== At3g03305 (Putative metallophosphoesterase At3g03305), Arabidopsis thaliana ==

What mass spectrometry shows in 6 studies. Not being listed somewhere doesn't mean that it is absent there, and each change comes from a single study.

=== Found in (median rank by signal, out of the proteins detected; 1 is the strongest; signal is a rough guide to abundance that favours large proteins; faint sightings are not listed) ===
• root [no. 3400 of 7600 (3 studies, 2600 to 4100)]
• seed [no. 5100 of 7800 (1 study)]

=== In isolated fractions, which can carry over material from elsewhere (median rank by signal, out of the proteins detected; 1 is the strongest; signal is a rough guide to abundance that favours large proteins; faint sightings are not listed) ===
• seed, monosomes [no. 1700 of 6300 (1 study)]

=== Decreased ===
• imbibed (48 h) vs after-ripened seeds, monosomal fraction — seeds of Arabidopsis thaliana accession Col-0 — 8.9-fold (n=3)
• imbibed (48 h) vs after-ripened seeds, monosomal fraction — seeds of Arabidopsis thaliana accession Cvi-0 — 3.1-fold (n=3)
• nitrogen starvation vs control with nitrogen, in atg7 knockout — Arabidopsis thaliana plants — 1.7-fold (n=4)